# Human plasma metabolites from children aged 8 to 10 years, negative-ion LC-MS

Blood plasma was collected once from each child, aged 8 to 10, in a study relating circulating metabolites to body composition, thigh muscle quality and leg strength. Small molecules were profiled by untargeted reversed-phase liquid chromatography–mass spectrometry in negative ion mode, which favours acids such as free fatty acids, organic acids and bile acids.

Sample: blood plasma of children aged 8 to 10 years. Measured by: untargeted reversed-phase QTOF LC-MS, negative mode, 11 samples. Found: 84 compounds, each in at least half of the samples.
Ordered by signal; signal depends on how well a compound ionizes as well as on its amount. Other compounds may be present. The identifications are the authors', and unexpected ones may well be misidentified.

| rank | compound | seen in |
| --- | --- | --- |
| 1 | 4-Methyl-2-oxopentanoic acid | 11/11 |
| 2 | Oleic acid | 11/11 |
| 3 | Uric acid | 11/11 |
| 4 | 3-Methyl-2-oxopentanoic acid | 11/11 |
| 5 | Linoleic acid | 11/11 |
| 6 | Dehydroepiandrosterone sulfate | 11/11 |
| 7 | Tryptophan | 11/11 |
| 8 | Citric acid | 11/11 |
| 9 | Palmitic acid | 11/11 |
| 10 | Isocitric acid | 11/11 |
| 11 | Stearic acid | 11/11 |
| 12 | Phenylalanine | 11/11 |
| 13 | Palmitoleic acid | 11/11 |
| 14 | Arachidonic acid | 11/11 |
| 15 | Dehydroascorbic acid | 11/11 |
| 16 | 2-Hydroxy-3-methylbutyric acid | 11/11 |
| 17 | Docosahexaenoic acid | 11/11 |
| 18 | Tyrosine | 11/11 |
| 19 | Isoleucine | 10/11 |
| 20 | Myristic acid | 11/11 |
| 21 | Hippuric acid | 11/11 |
| 22 | Pyroglutamic acid | 9/11 |
| 23 | trans-Aconitic acid | 11/11 |
| 24 | Succinic acid | 11/11 |
| 25 | LPE 18:0 | 11/11 |
| 26 | Glycocholic acid | 11/11 |
| 27 | Deoxycholic acid | 10/11 |
| 28 | 3-(4-Hydroxyphenyl)lactic acid | 11/11 |
| 29 | Hyodeoxycholic acid | 11/11 |
| 30 | Uridine | 11/11 |
| 31 | FA 20:1 | 11/11 |
| 32 | 2-Hydroxybutyric acid | 11/11 |
| 33 | Heptadecanoic acid | 11/11 |
| 34 | Lauric acid | 11/11 |
| 35 | Myristoleic acid | 11/11 |
| 36 | Azelaic acid | 11/11 |
| 37 | N-Acetylalanine | 11/11 |
| 38 | Xanthine | 11/11 |
| 39 | Cholic acid | 11/11 |
| 40 | Arachidic acid | 11/11 |
| 41 | 2-Oxoglutaric acid | 8/11 |
| 42 | Malic acid | 11/11 |
| 43 | Phytanic acid | 11/11 |
| 44 | 4-Pyridoxic acid | 11/11 |
| 45 | Nervonic acid | 11/11 |
| 46 | Salicylic acid | 11/11 |
| 47 | 3-Methylxanthine | 9/11 |
| 48 | Pantothenic acid | 11/11 |
| 49 | Kynurenine | 11/11 |
| 50 | Thyroxine | 11/11 |
| 51 | Adipic acid | 11/11 |
| 52 | Erucic acid | 11/11 |
| 53 | Suberic acid | 11/11 |
| 54 | Histidine | 11/11 |
| 55 | Tridecanoic acid | 11/11 |
| 56 | Valine | 11/11 |
| 57 | Lignoceric acid | 11/11 |
| 58 | Behenic acid | 11/11 |
| 59 | IMP | 11/11 |
| 60 | Maleic acid | 9/11 |
| 61 | Glutamine | 11/11 |
| 62 | Hypoxanthine | 11/11 |
| 63 | Biliverdin | 11/11 |
| 64 | N-Acetylglycine | 11/11 |
| 65 | dUMP | 11/11 |
| 66 | Sebacic acid | 11/11 |
| 67 | 5-Hydroxytryptophan | 11/11 |
| 68 | Glutaric acid | 7/11 |
| 69 | UDP-N-acetylglucosamine | 9/11 |
| 70 | N-Acetylmethionine | 11/11 |
| 71 | Theophylline | 9/11 |
| 72 | Hexacosanoic acid | 11/11 |
| 73 | Decanoic acid | 9/11 |
| 74 | Taurine | 10/11 |
| 75 | Oxalic acid | 6/11 |
| 76 | 5-Aminopentanoic acid | 7/11 |
| 77 | O-Succinylhomoserine | 9/11 |
| 78 | Tricosanoic acid | 10/11 |
| 79 | Glutathione disulfide | 11/11 |
| 80 | Lysine | 7/11 |
| 81 | 1-Methyluric acid | 6/11 |
| 82 | Inosine | 6/11 |
| 83 | beta-Carotene | 6/11 |
| 84 | N-Acetylneuraminic acid | 7/11 |

Free fatty acids (oleic, linoleic, palmitic, stearic), uric acid and the branched-chain keto acids formed when leucine and isoleucine are transaminated lead the list, alongside citric and isocitric acid. Dehydroepiandrosterone sulfate ranks high, consistent with the adrenal androgen rise of mid-childhood. Signal intensity in untargeted mass spectrometry depends on how well each compound ionizes, so ranks are not concentrations.